# Unstimulated phosphoproteome of mouse 3T3-L1 adipocytes after chronic insulin exposure

Mouse 3T3-L1 fibroblasts were differentiated into adipocytes and made insulin resistant by prolonged insulin exposure. After serum starvation, they were compared without acute insulin stimulation against control adipocytes that received a PBS vehicle. Phosphopeptides were enriched before mass spectrometry.

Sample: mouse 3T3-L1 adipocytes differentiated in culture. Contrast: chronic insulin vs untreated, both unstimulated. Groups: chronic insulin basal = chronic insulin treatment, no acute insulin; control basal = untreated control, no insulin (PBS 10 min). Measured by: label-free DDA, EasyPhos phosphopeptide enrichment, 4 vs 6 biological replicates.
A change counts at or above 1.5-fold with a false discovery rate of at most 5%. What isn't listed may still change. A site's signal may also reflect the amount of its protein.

Of 15453 phosphorylation sites compared, 61 were higher and 51 lower in “chronic insulin basal” than in “control basal”.

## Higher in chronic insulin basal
Symbol	Site	Protein id	Protein name	Factor	q
Triobp	S841	Q99KW3	TRIO and F-actin-binding protein	7.5×	0.04
Hoxa3	S266	P02831	Homeobox protein Hox-A3	5.9×	0.04
Gja1	S364	P23242	Gap junction alpha-1 protein	5.6×	0.004
Adipor2	T14	Q8BQS5	Adiponectin receptor protein 2	4.8×	0.02
Cgnl1	S262	Q6AW69	Cingulin-like protein 1	4.6×	0.009
Fam117b	S10	Q3U3E2	Protein FAM117B	4.1×	0.01
Peg10	S307	Q7TN75	Retrotransposon-derived protein PEG10	4.1×	0.006
Hmox1	S229	P14901	Heme oxygenase 1	3.9×	0.01
Triobp	S555	Q99KW3	TRIO and F-actin-binding protein	3.8×	0.01
Tfg	S194	Q9Z1A1	TFG protein	3.8×	0.01
Phactr4	T134	Q501J7	Phosphatase and actin regulator 4	3.6×	0.04
Layn	S286	Q8C351	Layilin	3.4×	0.02
Peg10	S30	Q7TN75	Retrotransposon-derived protein PEG10	3.4×	0.008
Gja1	S365	P23242	Gap junction alpha-1 protein	3.4×	0.008
Gja1	S368	P23242	Gap junction alpha-1 protein	3.2×	0.01
Cast	S120	P51125	Calpastatin	3.2×	0.05
Bckdha	S336	P50136	2-oxoisovalerate dehydrogenase subunit alpha, mitochondrial	3.1×	0.03
Jcad	S756	Q5DTX6	Junctional cadherin 5-associated protein	3×	0.03
Peg10	S390	Q7TN75	Retrotransposon-derived protein PEG10	2.9×	0.02
Jcad	S1245	Q5DTX6	Junctional cadherin 5-associated protein	2.9×	0.02
Jcad	S954	Q5DTX6	Junctional cadherin 5-associated protein	2.8×	0.01
Jcad	S941	Q5DTX6	Junctional cadherin 5-associated protein	2.8×	0.04
Lzts2	S296	Q91YU6	Leucine zipper putative tumor suppressor 2	2.8×	0.008
Jcad	T484 and/or S486	Q5DTX6	Junctional cadherin 5-associated protein	2.7×	0.01
Ndrg1	S330	Q62433	Protein NDRG1	2.7×	0.03
Nab2	S6	Q61127	NGFI-A-binding protein 2	2.6×	0.04
Fosl2	S200	P47930	Fos-related antigen 2	2.6×	0.05
Cdkn1a	S78	P39689	Cyclin-dependent kinase inhibitor 1	2.6×	0.03
Stip1	S16	Q60864	Stress-induced-phosphoprotein 1	2.6×	0.02
Dnaja1	S335	P63037	DnaJ homolog subfamily A member 1	2.6×	0.01
Fam117b	T391	Q3U3E2	Protein FAM117B	2.6×	0.04
Jcad	S1248	Q5DTX6	Junctional cadherin 5-associated protein	2.5×	0.02
Ppp1r13l	S485	Q5I1X5	RelA-associated inhibitor	2.5×	0.009
Nab2	S171	Q61127	NGFI-A-binding protein 2	2.5×	0.01
Znf608	S1452	Q56A10	Zinc finger protein 608	2.5×	0.02
Atxn2l	S109	Q7TQH0	Ataxin-2-like protein	2.5×	0.02
Gorab	S80	Q8BRM2	RAB6-interacting golgin	2.4×	0.02
Cgnl1	S284	Q6AW69	Cingulin-like protein 1	2.4×	0.009
Ppa1	S275	Q9D819	Inorganic pyrophosphatase	2.4×	0.03
Znf608	S626	Q56A10	Zinc finger protein 608	2.3×	0.02
MGI:1916649	S115	Q8K207	Uncharacterized protein C1orf21 homolog	2.3×	0.05
Pak2	T143	Q8CIN4	Serine/threonine-protein kinase PAK 2	2.3×	0.02
Fam110c	S311	Q8VE94	Protein FAM110C	2.3×	0.05
Nab2	S479	Q61127	NGFI-A-binding protein 2	2.2×	0.03
Cobll1	S897	Q3UMF0	Cordon-bleu protein-like 1	2.2×	0.04
Gorab	S82	Q8BRM2	RAB6-interacting golgin	2.1×	0.03
Sorbs1	S1201	Q62417	Sorbin and SH3 domain-containing protein 1	2.1×	0.03
Znf608	T480	Q56A10	Zinc finger protein 608	2×	0.02
Sorbs1	S58	Q62417	Sorbin and SH3 domain-containing protein 1	2×	0.03
Spats2	S123	Q8K1N4	Spermatogenesis-associated serine-rich protein 2	2×	0.04
Tjp2	S988	Q9Z0U1	Tight junction protein 2	2×	0.03
Srpk1	T448	O70551	SRSF protein kinase 1	2×	0.03
Itsn1	S334	Q9Z0R4	Intersectin-1	2×	0.03
G3bp2	S225	P97379	Ras GTPase-activating protein-binding protein 2	2×	0.02
Cobll1	S993	Q3UMF0	Cordon-bleu protein-like 1	1.9×	0.04
Dnajc21	S283	E9Q8D0	DnaJ homolog subfamily C member 21	1.9×	0.03
Synrg	S974	Q5SV85	Synergin gamma	1.9×	0.04
Prkar1a	S77	Q9DBC7	cAMP-dependent protein kinase type I-alpha regulatory subunit	1.9×	0.03
Sipa1l3	S1358	G3X9J0	Signal-induced proliferation-associated 1-like protein 3	1.9×	0.04
Prrx1	S21	P63013	Paired mesoderm homeobox protein 1	1.8×	0.04
Larp4	S579	Q8BWW4	La-related protein 4	1.8×	0.04

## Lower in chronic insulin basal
Symbol	Residue	Accession	Description	Factor	q
Rbbp6	S1695	P97868	E3 ubiquitin-protein ligase RBBP6	13×	0.02
Apool	S210	Q78IK4	MICOS complex subunit Mic27	11×	0.009
Eef2	T57 and/or T59	P58252	Elongation factor 2	8.7×	0.02
Timm17b	T155	Q9Z0V7	Mitochondrial import inner membrane translocase subunit Tim17-B	6.9×	0.04
Hmga1	S9	P17095	High mobility group protein HMG-I/HMG-Y	5.3×	0.006
H2ax	S137 and/or S140	P27661	Histone H2AX	5.3×	0.009
Ubr5	S1543	Q80TP3	E3 ubiquitin-protein ligase UBR5	5.1×	0.04
Eef2k	S476	O08796	Eukaryotic elongation factor 2 kinase	4.9×	0.02
Myef2	S16	Q8C854	Myelin expression factor 2	4.7×	0.02
Nfix	S265	P70257	Nuclear factor 1 X-type	4.6×	0.03
Immt	S387	Q8CAQ8	MICOS complex subunit Mic60	4.5×	0.05
Irs1	S265	P35569	Insulin receptor substrate 1	4.4×	0.01
Acaca	S79	Q5SWU9	Acetyl-CoA carboxylase 1	4.3×	0.04
Sh2d3c	S22	Q9QZS8	SH2 domain-containing protein 3C	4×	0.02
Plin1	S460	Q8CGN5	Perilipin-1	4×	0.01
Aak1	T651	Q3UHJ0	AP2-associated protein kinase 1	3.8×	0.01
Irs1	T525	P35569	Insulin receptor substrate 1	3.6×	0.04
Gpat3	S68	Q8C0N2	Glycerol-3-phosphate acyltransferase 3	3.6×	0.02
Ppp1r3d	S113	A2AJW4	Protein phosphatase 1 regulatory subunit	3.6×	0.02
Smarca4	S1593 and/or S1597	Q3TKT4	SWI/SNF-related matrix-associated actin-dependent regulator of chromatin subfamily A member 4	3.5×	0.01
Cavin1	S171	O54724	Caveolae-associated protein 1	3.3×	0.02
Htatsf1	S613	Q8BGC0	17S U2 SnRNP complex component HTATSF1	3.2×	0.02
Inpp5f	S946	Q8CDA1	Phosphatidylinositide phosphatase SAC2	3.2×	0.02
Irs2	S388	P81122	Insulin receptor substrate 2	3.2×	0.008
Med14	S1138	A2ABV5	Mediator of RNA polymerase II transcription subunit 14	3.1×	0.04
Huwe1	S3758	Q7TMY8	E3 ubiquitin-protein ligase HUWE1	3.1×	0.03
Slc2a4	S10	P14142	Solute carrier family 2, facilitated glucose transporter member 4	3.1×	0.05
Cmc2	S71	Q8K199	COX assembly mitochondrial protein 2 homolog	3.1×	0.02
Cavin1	S173 and/or S177	O54724	Caveolae-associated protein 1	3×	0.02
Ranbp3	S283	Q9CT10	Ran-binding protein 3	3×	0.04
Irs1	T441	P35569	Insulin receptor substrate 1	3×	0.03
Mapk6	S189	Q61532	Mitogen-activated protein kinase 6	2.9×	0.03
Irs1	S343	P35569	Insulin receptor substrate 1	2.8×	0.01
Pdcd4	S457	Q61823	Programmed cell death protein 4	2.8×	0.009
Slc1a3	S512	P56564	Excitatory amino acid transporter 1	2.7×	0.03
Vmn1r210	S153	Q8R274	Vomeronasal type-1 receptor	2.7×	0.05
Irs1	S1074	P35569	Insulin receptor substrate 1	2.7×	0.02
Pi4ka	S1439	E9Q3L2	Phosphatidylinositol 4-kinase alpha	2.5×	0.04
Plekhm1	S491	Q7TSI1	Pleckstrin homology domain-containing family M member 1	2.5×	0.04
Pds5a	S1300	Q6A026	Sister chromatid cohesion protein PDS5 homolog A	2.4×	0.03
Ppip5k1	S939	A2ARP1	Inositol hexakisphosphate and diphosphoinositol-pentakisphosphate kinase 1	2.3×	0.04
Pdzd2	S1867	E9Q1M1	PDZ domain-containing protein 2	2.3×	0.01
Tbc1d5	S565 and/or S568	Q80XQ2	TBC1 domain family member 5	2.2×	0.04
Sik2	S587	Q8CFH6	Serine/threonine-protein kinase SIK2	2.2×	0.04
Chchd3	S58	Q9CRB9	MICOS complex subunit Mic19	2.2×	0.03
Irs2	S604	P81122	Insulin receptor substrate 2	2.1×	0.03
Sh3pxd2a	S1034	O89032	SH3 and PX domain-containing protein 2A	2.1×	0.04
Sh3pxd2a	S643	O89032	SH3 and PX domain-containing protein 2A	2.1×	0.05
Pus7	S40	Q91VU7	Pseudouridylate synthase 7 homolog	2×	0.03
Eef2k	S444	O08796	Eukaryotic elongation factor 2 kinase	2×	0.03
Sh3pxd2a	S1008	O89032	SH3 and PX domain-containing protein 2A	1.9×	0.04

Sites on insulin receptor substrates (Irs1 S265 and T525, Irs2 S388) and GLUT4 (Slc2a4 S10) are lower. Since chronic insulin lowers GLUT4 protein, the GLUT4 site change may partly reflect protein amount. Several gap junction protein Gja1 sites (S364, S365, S368) and multiple Jcad sites are higher.